## Sus scrofa DDX58 (Sus scrofa DEAD (Asp-Glu-Ala-Asp) box polypeptide 58 (DDX58), mRNA.)

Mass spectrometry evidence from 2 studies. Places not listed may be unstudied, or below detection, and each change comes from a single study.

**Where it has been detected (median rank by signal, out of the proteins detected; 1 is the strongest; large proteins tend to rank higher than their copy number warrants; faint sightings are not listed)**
• stomach fundus: rank 1100 of 2400 (1 study)
• left ventricle: rank 1900 of 5000 (1 study)
• right atrium: rank 2000 of 5200 (1 study)
• left atrium: rank 2100 of 5200 (1 study)
• right ventricle: rank 2100 of 5000 (1 study)